**Polar metabolite concentrations in plasma of mice bearing pancreatic ductal adenocarcinoma**

Blood was drawn by cardiac puncture from mice carrying pancreatic ductal adenocarcinomas and separated into EDTA plasma. Absolute concentrations of polar metabolites were measured by hydrophilic-interaction LC-MS in negative ion mode, calibrated against a library of chemical standards and isotope-labelled internal standards. These plasma samples serve as the circulating reference against which tumour interstitial fluid is compared.

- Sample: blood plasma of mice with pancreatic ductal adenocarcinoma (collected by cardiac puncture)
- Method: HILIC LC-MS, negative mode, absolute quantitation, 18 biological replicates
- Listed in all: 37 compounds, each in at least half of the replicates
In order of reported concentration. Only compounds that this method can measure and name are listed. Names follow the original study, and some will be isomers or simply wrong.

name,seen_in
Glucose,18/18
Lactic acid,18/18
Citric acid,18/18
Allantoin,18/18
Succinic acid,18/18
Pyruvic acid,18/18
3-Hydroxybutyric acid,18/18
Glutamic acid,18/18
Dihydroxyacetone phosphate,18/18
Aspartic acid,16/18
Malic acid,18/18
Itaconic acid,18/18
3-Hydroxyisobutyric acid,18/18
AMP,17/18
2-Hydroxybutyric acid,18/18
2-Oxoglutaric acid,18/18
3-Methyl-2-oxovaleric acid,18/18
Xanthine,17/18
2-Ketoisovaleric acid,18/18
Ribose 5-phosphate,18/18
2-Hydroxyglutaric acid,18/18
Ascorbic acid,9/18
Uracil,18/18
cis-Aconitic acid,18/18
Glucose 6-phosphate,17/18
Hexose phosphate,17/18
Thymidine,18/18
3-Methylpyruvic acid,16/18
4-Aminobenzoic acid,16/18
Thiamine,18/18
Glyceric acid,18/18
"N6,N6,N6-Trimethyllysine",18/18
Orotic acid,14/18
Sorbitol,18/18
GMP,10/18
Argininosuccinic acid,9/18
5'-Methylthioadenosine,17/18

Allantoin ranks high, as expected in mice, whose uricase converts urate to allantoin.